# Carboxymethylenebutenolidase homolog (Os05g0429500), Oryza sativa

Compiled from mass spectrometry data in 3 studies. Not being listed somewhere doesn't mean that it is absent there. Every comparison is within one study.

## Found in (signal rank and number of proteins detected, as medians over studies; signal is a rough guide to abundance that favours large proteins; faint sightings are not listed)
• leaf [no. 1300 of 3700 (2 studies, 620 to 2000)]
• shoot (Oryza sativa with Rhizoctonia solani) [no. 2400 of 4300 (1 study)]
• shoot [no. 2400 of 4300 (1 study)]